RPS16-1, Small ribosomal subunit protein bS16cy in Arabidopsis thaliana [O65686]

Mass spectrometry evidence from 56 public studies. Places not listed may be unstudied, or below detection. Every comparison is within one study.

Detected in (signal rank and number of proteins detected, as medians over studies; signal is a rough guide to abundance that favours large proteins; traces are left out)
- rosette  #470 of 3100 (4 studies, 390 to 700)
- whole plant  #590 of 4600 (5 studies, 220 to 770)
- shoot  #600 of 4400 (5 studies, 230 to 3000)
- leaf  #530 of 2500 (13 studies, middle half 310 to 660)
- seedling  #660 of 3900 (20 studies, middle half 520 to 940)
- seedling (Arabidopsis thaliana with Actinacidiphila bryophytorum)  #1100 of 2400 (1 study)
- seedling (Arabidopsis thaliana with Actinacidiphila cocklensis)  #1100 of 2400 (1 study)
- seed  #3300 of 7800 (1 study)

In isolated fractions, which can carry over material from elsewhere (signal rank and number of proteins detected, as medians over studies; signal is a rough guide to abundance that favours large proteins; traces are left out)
- chloroplasts  #410 of 3700 (1 study)
- shoot, thylakoids  #410 of 2600 (1 study)
- leaf, membranes  #500 of 2600 (1 study)
- leaf, thylakoid membranes  #400 of 1500 (2 studies, 310 to 500)
- seed, monosomes  #1100 of 6300 (1 study)

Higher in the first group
- dry seeds of Arabidopsis thaliana | YFP-AFP2 overexpression vs dwa1 dwa2 double mutant, both in dwa1 dwa2 background | 2.1-fold (n=3)
- seeds of Arabidopsis thaliana Col-0 | 48 h vs 26 h after imbibition | 3.9-fold (n=3)
- seeds of Arabidopsis thaliana Col-0 | 72 h vs 48 h after imbibition | 2.2-fold (n=3)
- whole seedlings of Arabidopsis thaliana Col-0 grown 3 days in the dark | 24 h white light vs 0 h (etiolated) | 3.2-fold (n=3)
- whole seedlings of Arabidopsis thaliana Col-0 grown 3 days in the dark | 48 h white light vs 0 h (etiolated) | 4.6-fold (n=3)
- whole seedlings of Arabidopsis thaliana Col-0 grown 3 days in the dark | 72 h white light vs 0 h (etiolated) | 4.6-fold (n=3)
- whole seedlings of Arabidopsis thaliana Col-0 grown 3 days in the dark | 96 h white light vs 0 h (etiolated) | 4.2-fold (n=3)
- Arabidopsis thaliana cell suspension cultures | light-grown vs dark-grown | 2.1-fold (n=4)

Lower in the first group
- rosette leaves of Arabidopsis thaliana Col-0 plants | combined high light and chilling stress (72 h) vs control conditions, in Col-0 | 1.5-fold (n=3)
- rosette leaves of hydroponically grown Arabidopsis thaliana Col-0 plants | iron deficiency vs control | 1.6-fold (n=4)
- rosette leaves of hydroponically grown Arabidopsis thaliana Col-0 plants | simultaneous copper and iron deficiency vs control | 2.6-fold (n=4)
- seeds of Arabidopsis thaliana accession Cvi-0 vs seeds of Arabidopsis thaliana accession Col-0 | Cvi-0 vs Col-0, freshly harvested seeds, monosomal fraction | 8-fold (n=3)
- seeds of Arabidopsis thaliana accession Cvi-0 vs seeds of Arabidopsis thaliana accession Col-0 | Cvi-0 vs Col-0, imbibed seeds, monosomal fraction | 11-fold (n=3)
- seeds of Arabidopsis thaliana accession Cvi-0 vs seeds of Arabidopsis thaliana accession Col-0 | Cvi-0 vs Col-0, imbibed seeds, polysomal fraction | 3.3-fold (n=3)
- seedlings of Arabidopsis thaliana Col-0 | gun1-101 clpc1 double mutant (20 days) vs wild type (11 days) | 1.6-fold (n=3)
- 3-day-old Arabidopsis thaliana seedlings | bpg2-2 mutant vs wild type | 3.7-fold (n=3)
- 3-day-old Arabidopsis thaliana seedlings | heterozygous uS10c deletion vs wild type | 1.8-fold (n=3)
- 3-day-old Arabidopsis thaliana seedlings | bpg2 mutant with heterozygous uS10c deletion vs wild type | 5.7-fold (n=3)
- seedlings of Arabidopsis thaliana Col-0 | 150 mM NaCl for 2 days vs untreated, in Col-0 | 4.2-fold (n=3)
- seedlings of Arabidopsis thaliana bes1-D mutant | 150 mM NaCl for 2 days vs untreated, in bes1-D | 2.5-fold (n=3)
- 6-day-old Arabidopsis thaliana Col-0 seedlings | lincomycin vs untreated, in Col-0 | 27-fold (n=3)
- 6-day-old Arabidopsis thaliana gun1-102 mutant seedlings | lincomycin vs untreated, in gun1-102 mutant | 18-fold (n=3)
- whole Arabidopsis thaliana plants | var1-1 mutant vs wild type, under cold stress at 12 °C | 3.1-fold (n=3)
- Arabidopsis thaliana plants | nitrogen starvation vs control with nitrogen, in atg5 knockout | 3.1-fold (n=4)
- Arabidopsis thaliana plants | nitrogen starvation vs control with nitrogen, in atg7 knockout | 2.2-fold (n=4)
- Arabidopsis thaliana plants | nitrogen starvation vs control with nitrogen, in atg8 nine-gene mutant | 2.2-fold (n=4)

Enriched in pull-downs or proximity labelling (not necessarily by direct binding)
- anti-GFP pull-downs from 7-day-old Arabidopsis thaliana seedlings expressing AP-3β-GFP vs anti-GFP pull-downs from 7-day-old Arabidopsis thaliana seedlings expressing GFP | AP-3β-GFP pull-down vs GFP alone | quantified only in AP-3β-GFP (n=2)